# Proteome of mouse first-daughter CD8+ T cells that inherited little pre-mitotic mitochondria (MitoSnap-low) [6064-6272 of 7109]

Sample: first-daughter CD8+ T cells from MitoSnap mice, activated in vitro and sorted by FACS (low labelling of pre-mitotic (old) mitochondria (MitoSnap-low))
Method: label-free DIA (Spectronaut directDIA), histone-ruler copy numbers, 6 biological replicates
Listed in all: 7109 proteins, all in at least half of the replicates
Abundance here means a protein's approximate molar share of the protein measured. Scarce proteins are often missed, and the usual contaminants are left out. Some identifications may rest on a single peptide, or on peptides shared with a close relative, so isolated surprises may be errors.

Cdh5 (Cadherin-5): 0.87 ppm, found in 5 of 6; Mmgt2 (Membrane magnesium transporter 2): 0.87 ppm, found in 5 of 6; Ece1 (Endothelin-converting enzyme 1): 0.86 ppm; Mctp2 (Multiple C2 and transmembrane domain-containing protein 2): 0.86 ppm; Npas2 (Neuronal PAS domain-containing protein 2): 0.86 ppm, found in 5 of 6; Fbxo30 (F-box only protein 30): 0.86 ppm; Firrm (FIGNL1-interacting regulator of recombination and mitosis): 0.85 ppm; Zdhhc18 (Palmitoyltransferase ZDHHC18): 0.85 ppm; H2bc14 (Histone H2B type 1-M): 0.85 ppm; Brf2 (Transcription factor IIIB 50 kDa subunit): 0.85 ppm; Stard7 (StAR-related lipid transfer protein 7, mitochondrial): 0.85 ppm, found in 5 of 6; Mcrip2 (MAPK regulated corepressor interacting protein 2): 0.85 ppm; Clec11a (C-type lectin domain family 11 member A): 0.84 ppm, found in 4 of 6; Slc20a1 (Sodium-dependent phosphate transporter 1): 0.84 ppm; Trim68 (E3 ubiquitin-protein ligase TRIM68): 0.84 ppm; E2f3 (Transcription factor E2F3): 0.84 ppm; Cd83 (CD83 antigen): 0.84 ppm.
Zfand5 (AN1-type zinc finger protein 5): 0.84 ppm; Irs2 (Insulin receptor substrate 2): 0.84 ppm; Septin5 (Septin-5): 0.84 ppm; Rab37 (Ras-related protein Rab-37): 0.84 ppm, found in 5 of 6; Tmem128 (Transmembrane protein 128): 0.83 ppm, found in 5 of 6; Exd2 (Exonuclease 3'-5' domain-containing protein 2): 0.83 ppm; Tango6 (Transport and Golgi organization protein 6 homolog): 0.83 ppm; Mrm1 (rRNA methyltransferase 1, mitochondrial): 0.83 ppm, found in 5 of 6; Dhx40 (Probable ATP-dependent RNA helicase DHX40): 0.83 ppm; Camkk2 (Calcium/calmodulin-dependent protein kinase kinase 2): 0.82 ppm; Dtx2 (Probable E3 ubiquitin-protein ligase DTX2): 0.82 ppm; Parp4 (Protein mono-ADP-ribosyltransferase PARP4): 0.82 ppm; Dgke (Diacylglycerol kinase epsilon): 0.81 ppm; Znf106 (Zinc finger protein 106): 0.81 ppm; Ap4b1 (AP-4 complex subunit beta-1): 0.81 ppm; Edrf1 (Erythroid differentiation-related factor 1): 0.81 ppm; Pigo (GPI ethanolamine phosphate transferase 3, catalytic subunit): 0.81 ppm.
Vps13c (Intermembrane lipid transfer protein VPS13C): 0.81 ppm; St3gal4 (CMP-N-acetylneuraminate-beta-galactosamide-alpha-2,3-sialyltransferase 4): 0.8 ppm; B4galnt2 (Beta-1,4 N-acetylgalactosaminyltransferase 2): 0.8 ppm; Endod1 (Endonuclease domain-containing 1 protein): 0.8 ppm, found in 5 of 6; Dynlt3 (Dynein light chain Tctex-type 3): 0.79 ppm, found in 5 of 6; Foxo3 (Forkhead box protein O3): 0.79 ppm; Vps37a (Vacuolar protein sorting-associated protein 37A): 0.79 ppm; S100pbp (S100P-binding protein): 0.79 ppm; Pex26 (Peroxisome assembly protein 26): 0.79 ppm, found in 4 of 6; Dlg3 (Disks large homolog 3): 0.79 ppm; Tnrc6a (Trinucleotide repeat-containing gene 6A protein): 0.78 ppm; Golim4 (Golgi integral membrane protein 4): 0.78 ppm; Dennd1c (DENN domain-containing protein 1C): 0.78 ppm; Scml4 (Sex comb on midleg-like protein 4): 0.78 ppm, found in 5 of 6; Alkbh7 (Alpha-ketoglutarate-dependent dioxygenase alkB homolog 7, mitochondrial): 0.78 ppm, found in 5 of 6; Gan (Gigaxonin): 0.78 ppm; Aktip (AKT-interacting protein): 0.77 ppm.
C2cd2l (Phospholipid transfer protein C2CD2L): 0.77 ppm; Dnajc16 (DnaJ homolog subfamily C member 16): 0.77 ppm; Abhd17b (Alpha/beta hydrolase domain-containing protein 17B): 0.77 ppm; Smarca2 (SWI/SNF-related matrix-associated actin-dependent regulator of chromatin subfamily A member 2): 0.77 ppm; Arap2 (Arf-GAP with Rho-GAP domain, ANK repeat and PH domain-containing protein 2): 0.77 ppm; Zdhhc6 (Palmitoyltransferase ZDHHC6): 0.77 ppm; Aspn (Asporin): 0.77 ppm, found in 4 of 6; Per3 (Period circadian protein homolog 3): 0.77 ppm; Mbtd1 (MBT domain-containing protein 1): 0.77 ppm; Cpa1 (Carboxypeptidase A1): 0.77 ppm, found in 4 of 6; Mgat5 (Alpha-1,6-mannosylglycoprotein 6-beta-N-acetylglucosaminyltransferase A): 0.76 ppm, found in 5 of 6; Sla (Src-like-adapter): 0.76 ppm, found in 5 of 6; Rcbtb2 (RCC1 and BTB domain-containing protein 2): 0.76 ppm; Bbx (HMG box transcription factor BBX): 0.76 ppm; Gtpbp8 (GTP-binding protein 8): 0.76 ppm, found in 5 of 6; Mcee (Methylmalonyl-CoA epimerase, mitochondrial): 0.76 ppm, found in 5 of 6; N4bp1 (NEDD4-binding protein 1): 0.76 ppm.
Slc25a19 (Mitochondrial thiamine pyrophosphate carrier): 0.76 ppm, found in 5 of 6; Cenpl (Centromere protein L): 0.76 ppm; Zcchc2 (Zinc finger CCHC domain-containing protein 2): 0.75 ppm; Znf583 (Zinc finger protein 583): 0.75 ppm; Igfbp3 (Insulin-like growth factor-binding protein 3): 0.75 ppm, found in 4 of 6; Gse1 (Genetic suppressor element 1): 0.75 ppm; Abhd5 (1-acylglycerol-3-phosphate O-acyltransferase ABHD5): 0.75 ppm, found in 4 of 6; Mto1 (5-taurinomethyluridine-[tRNA] synthase subunit MTO1, mitochondrial): 0.75 ppm, found in 4 of 6; Noct (Nocturnin): 0.74 ppm; Rgcc (Regulator of cell cycle RGCC): 0.74 ppm, found in 4 of 6; Wdr24 (GATOR2 complex protein WDR24): 0.74 ppm; Slc35d1 (Nucleotide sugar transporter SLC35D1): 0.74 ppm; Ubr3 (E3 ubiquitin-protein ligase UBR3): 0.74 ppm; Mindy2 (Ubiquitin carboxyl-terminal hydrolase MINDY-2): 0.74 ppm, found in 5 of 6; Yipf6 (Protein YIPF6): 0.74 ppm; Rhbdd1 (Rhomboid-related protein 4): 0.73 ppm; Gucy2e (Retinal guanylyl cyclase 1): 0.73 ppm.
Scn4b (Sodium channel regulatory subunit beta-4): 0.73 ppm; Usp42 (Ubiquitin carboxyl-terminal hydrolase 42): 0.73 ppm, found in 5 of 6; Dnmt3b (DNA (cytosine-5)-methyltransferase 3B): 0.72 ppm; Crtc1 (CREB-regulated transcription coactivator 1): 0.72 ppm; Abi2 (Abl interactor 2): 0.72 ppm, found in 5 of 6; Pik3c2a (Phosphatidylinositol 4-phosphate 3-kinase C2 domain-containing subunit alpha): 0.72 ppm; Slx4ip (Protein SLX4IP): 0.72 ppm; Mapda (N6-Methyl-AMP deaminase): 0.72 ppm; Chfr (E3 ubiquitin-protein ligase CHFR): 0.72 ppm; Dhdh (Trans-1,2-dihydrobenzene-1,2-diol dehydrogenase): 0.72 ppm; Sidt1 (SID1 transmembrane family member 1): 0.72 ppm; Mindy1 (Ubiquitin carboxyl-terminal hydrolase MINDY-1): 0.71 ppm; Btd (Biotinidase): 0.71 ppm; Map3k1 (Mitogen-activated protein kinase kinase kinase 1): 0.71 ppm; Tnfrsf8 (Tumor necrosis factor receptor superfamily member 8): 0.71 ppm, found in 4 of 6; Arhgap26 (Rho GTPase-activating protein 26): 0.71 ppm, found in 5 of 6; Mme (Neprilysin): 0.71 ppm, found in 5 of 6.
Il7r (Interleukin-7 receptor subunit alpha): 0.71 ppm, found in 5 of 6; S100a16 (Protein S100-A16): 0.71 ppm, found in 5 of 6; Zkscan3 (Zinc finger protein with KRAB and SCAN domains 3): 0.71 ppm; Herpud1 (Homocysteine-responsive endoplasmic reticulum-resident ubiquitin-like domain member 1 protein): 0.7 ppm; Fbxl20 (F-box/LRR-repeat protein 20): 0.7 ppm; Cant1 (Soluble calcium-activated nucleotidase 1): 0.7 ppm, found in 5 of 6; Slc39a6 (Zinc transporter ZIP6): 0.7 ppm; Cep120 (Centrosomal protein of 120 kDa): 0.7 ppm; Atp4a (Potassium-transporting ATPase alpha chain 1): 0.7 ppm; Cln5 (Bis(monoacylglycero)phosphate synthase CLN5): 0.7 ppm; Filip1l (Filamin A-interacting protein 1-like): 0.7 ppm; Arhgef18 (Rho guanine nucleotide exchange factor 18): 0.69 ppm, found in 5 of 6; Ercc6 (DNA excision repair protein ERCC-6): 0.69 ppm; Slc25a40 (Mitochondrial glutathione transporter SLC25A40): 0.69 ppm, found in 4 of 6; Tanc1 (Protein TANC1): 0.69 ppm; Cenpi (Centromere protein I): 0.69 ppm, found in 5 of 6; Dock7 (Dedicator of cytokinesis protein 7): 0.69 ppm.
St8sia1 (Alpha-N-acetylneuraminide alpha-2,8-sialyltransferase): 0.69 ppm, found in 5 of 6; Rp2 (Protein XRP2): 0.69 ppm; Lrrc45 (Leucine-rich repeat-containing protein 45): 0.69 ppm; Slc9a1 (Sodium/hydrogen exchanger 1): 0.68 ppm; Pdss1 (All trans-polyprenyl-diphosphate synthase PDSS1): 0.68 ppm, found in 4 of 6; Aff3 (AF4/FMR2 family member 3): 0.68 ppm; Ap4e1 (AP-4 complex subunit epsilon-1): 0.68 ppm; Tle5 (TLE family member 5): 0.68 ppm; Ankrd11 (Ankyrin repeat domain-containing protein 11): 0.68 ppm; Adnp2 (Activity-dependent neuroprotector homeobox protein 2): 0.68 ppm; Rbm12b1 (RNA-binding protein 12B-A): 0.67 ppm; Sh2b1 (SH2B adapter protein 1): 0.67 ppm; Nadsyn1 (Glutamine-dependent NAD(+) synthetase): 0.67 ppm; Paip2b (Polyadenylate-binding protein-interacting protein 2B): 0.67 ppm, found in 4 of 6; Stx17 (Syntaxin-17): 0.67 ppm, found in 5 of 6; Lin28a (Protein lin-28 homolog A): 0.67 ppm, found in 5 of 6; Lfng (Beta-1,3-N-acetylglucosaminyltransferase lunatic fringe): 0.67 ppm, found in 5 of 6.
H2-DMa (Class II histocompatibility antigen, M alpha chain): 0.66 ppm, found in 5 of 6; Lysmd2 (LysM and putative peptidoglycan-binding domain-containing protein 2): 0.66 ppm; Pgghg (Protein-glucosylgalactosylhydroxylysine glucosidase): 0.66 ppm; Dcp1b (mRNA-decapping enzyme 1B): 0.66 ppm; Stard10 (START domain-containing protein 10): 0.66 ppm, found in 5 of 6; Hps5 (BLOC-2 complex member HPS5): 0.66 ppm; Mcub (Calcium uniporter regulatory subunit MCUb, mitochondrial): 0.66 ppm, found in 4 of 6; Hps3 (BLOC-2 complex member HPS3): 0.66 ppm; Ireb2 (Iron-responsive element-binding protein 2): 0.66 ppm; Abcb11 (Bile salt export pump): 0.66 ppm; Ctbs (Di-N-acetylchitobiase): 0.66 ppm, found in 5 of 6; Mrtfa (Myocardin-related transcription factor A): 0.66 ppm; Itsn1 (Intersectin-1): 0.65 ppm; Slc15a4 (Solute carrier family 15 member 4): 0.65 ppm; Mtfr2 (Mitochondrial fission regulator 2): 0.65 ppm; Ikzf2 (Zinc finger protein Helios): 0.65 ppm, found in 4 of 6; Ticrr (Treslin): 0.65 ppm.
Cpeb4 (Cytoplasmic polyadenylation element-binding protein 4): 0.65 ppm, found in 5 of 6; Bloc1s6 (Biogenesis of lysosome-related organelles complex 1 subunit 6): 0.65 ppm, found in 5 of 6; Tg (Thyroglobulin): 0.65 ppm; Tmc8 (Transmembrane channel-like protein 8): 0.65 ppm; Ears2 (Nondiscriminating glutamyl-tRNA synthetase EARS2, mitochondrial): 0.65 ppm, found in 5 of 6; Tnfrsf10b (Tumor necrosis factor receptor superfamily member 10B): 0.65 ppm; Ralgapa1 (Ral GTPase-activating protein subunit alpha-1): 0.64 ppm; Adcy7 (Adenylate cyclase type 7): 0.64 ppm; RO60 (RNA-binding protein Ro60): 0.64 ppm; Fancg (Fanconi anemia group G protein homolog): 0.64 ppm; Cp (Ceruloplasmin): 0.63 ppm, found in 4 of 6; Fyco1 (FYVE and coiled-coil domain-containing protein 1): 0.63 ppm, found in 5 of 6; Mib1 (E3 ubiquitin-protein ligase MIB1): 0.63 ppm; Ubxn8 (UBX domain-containing protein 8): 0.63 ppm; Atxn7l3 (Ataxin-7-like protein 3): 0.63 ppm; Ttl (Tubulin--tyrosine ligase): 0.63 ppm; Srebf2 (Sterol regulatory element-binding protein 2): 0.63 ppm, found in 5 of 6.
Nrif1 (Neurotrophin receptor-interacting factor 1): 0.63 ppm, found in 5 of 6; Tigit (T-cell immunoreceptor with Ig and ITIM domains): 0.63 ppm, found in 3 of 6; Znf787 (Zinc finger protein 787): 0.63 ppm; Dgkd (Diacylglycerol kinase delta): 0.63 ppm, found in 5 of 6; Polm (DNA-directed DNA/RNA polymerase mu): 0.62 ppm, found in 5 of 6; Acp3 (Prostatic acid phosphatase): 0.62 ppm; Slx4 (Structure-specific endonuclease subunit SLX4): 0.62 ppm, found in 5 of 6; Cdh3 (Cadherin-3): 0.62 ppm; Serinc3 (Serine incorporator 3): 0.62 ppm; Kiaa0319l (Dyslexia-associated protein KIAA0319-like protein): 0.62 ppm; P01631 (Ig kappa chain V-II region 26-10): 0.62 ppm, found in 3 of 6; Zmym3 (Zinc finger MYM-type protein 3): 0.61 ppm, found in 5 of 6; Zcrb1 (Zinc finger CCHC-type and RNA-binding motif-containing protein 1): 0.61 ppm; Igfals (Insulin-like growth factor-binding protein complex acid labile subunit): 0.61 ppm, found in 4 of 6; Ankrd49 (Ankyrin repeat domain-containing protein 49): 0.61 ppm, found in 5 of 6; Usp30 (Ubiquitin carboxyl-terminal hydrolase 30): 0.61 ppm; Prdm10 (PR domain zinc finger protein 10): 0.61 ppm.
Spindoc (Spindlin interactor and repressor of chromatin-binding protein): 0.61 ppm; Bckdhb (2-oxoisovalerate dehydrogenase subunit beta, mitochondrial): 0.61 ppm; Gdap2 (Ganglioside-induced differentiation-associated protein 2): 0.61 ppm; Plcg2 (1-phosphatidylinositol 4,5-bisphosphate phosphodiesterase gamma-2): 0.61 ppm; Nlrc5 (Protein NLRC5): 0.61 ppm; Tmco4 (Transmembrane and coiled-coil domain-containing protein 4): 0.61 ppm, found in 5 of 6; Atg13 (Autophagy-related protein 13): 0.61 ppm; Dusp10 (Dual specificity protein phosphatase 10): 0.6 ppm; Epc2 (Enhancer of polycomb homolog 2): 0.6 ppm; Gpr65 (G-protein coupled receptor 65): 0.6 ppm, found in 5 of 6; Znf280d (Zinc finger protein 280D): 0.6 ppm; Nat9 (Alpha/beta-tubulin-N-acetyltransferase 9): 0.6 ppm; Specc1l (Cytospin-A): 0.6 ppm; Tubgcp6 (Gamma-tubulin complex component 6): 0.6 ppm; Ncf4 (Neutrophil cytosol factor 4): 0.6 ppm, found in 5 of 6; Lipt2 (Octanoyl-[acyl-carrier-protein]:protein N-octanoyltransferase LIPT2, mitochondrial): 0.6 ppm, found in 4 of 6; Tsen15 (tRNA-splicing endonuclease subunit Sen15): 0.6 ppm.
Mcph1 (Microcephalin): 0.59 ppm; Cdh11 (Cadherin-11): 0.59 ppm, found in 4 of 6; Tmem175 (Endosomal/lysosomal proton channel TMEM175): 0.59 ppm, found in 5 of 6; Masp1 (Mannan-binding lectin serine protease 1): 0.59 ppm; Esrra (Steroid hormone receptor ERR1): 0.59 ppm, found in 5 of 6.